## yceD – General stress protein 16U, Bacillus subtilis

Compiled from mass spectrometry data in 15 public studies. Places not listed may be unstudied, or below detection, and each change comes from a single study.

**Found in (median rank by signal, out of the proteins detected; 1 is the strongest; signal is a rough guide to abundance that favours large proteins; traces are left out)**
  cultured cells; rank 120 of 1600 (9 studies, middle half 100 to 530)
  pellicle biofilm; rank 200 of 2500 (1 study)
  spores and germinating cells; rank 360 of 1500 (1 study)
  spores; rank 690 of 1800 (1 study)

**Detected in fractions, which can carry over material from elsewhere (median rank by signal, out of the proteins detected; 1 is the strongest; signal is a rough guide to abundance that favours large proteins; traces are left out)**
  cultured cells, soluble fraction; rank 58 of 1700 (1 study)
  cultured cells, culture medium; rank 82 of 1300 (1 study)
  cultured cells, cytosol; rank 120 of 930 (2 studies, 69 to 160)

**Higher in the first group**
  3% ethanol (60 min) vs untreated [Bacillus subtilis PY79 wild-type cells]: 4.3-fold (n=3)
  3% ethanol (60 min) vs untreated, in stressosome deletion strain [Bacillus subtilis PY79 cells with clean deletion of rsbRA-rsbS and all other stressosome components]: 5.2-fold (n=3)
  3% ethanol (60 min) vs untreated, in rsbRA/rsbS stop-codon strain [Bacillus subtilis PY79 cells with stop codons in rsbRA and rsbS and deletion of other stressosome components]: 5.1-fold (n=3)
  ymcA deletion vs wild type, late exponential phase [Bacillus subtilis 168 cells grown in LB]: 1.7-fold (n=4)
  20 h vs 8 h of biofilm growth [pellicle biofilm of Bacillus subtilis NCIB 3610]: 2.2-fold (n=3)
  32 h vs 8 h of biofilm growth [pellicle biofilm of Bacillus subtilis NCIB 3610]: 2.6-fold (n=3)

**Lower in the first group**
  transition phase vs late exponential phase, (p)ppGpp0 mutant [Bacillus subtilis 168 cells grown in LB]: 1.6-fold (n=4)